== Plasmodium falciparum PF3D7_1333800 – Voldacs domain-containing protein, putative ==

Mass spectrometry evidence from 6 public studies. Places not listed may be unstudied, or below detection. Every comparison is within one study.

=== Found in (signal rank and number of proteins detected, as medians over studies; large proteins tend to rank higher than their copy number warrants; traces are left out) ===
- asexual blood stage (Plasmodium falciparum with Homo sapiens)	rank 830 of 5900 (1 study)
- cultured cells	rank 1100 of 3800 (2 studies)
- gametocytes	rank 1500 of 3300 (2 studies, 1400 to 1600)
- cultured cells (Plasmodium falciparum with Homo sapiens)	rank 1400 of 2500 (1 study)
- stage V gametocytes	rank 1400 of 2300 (1 study)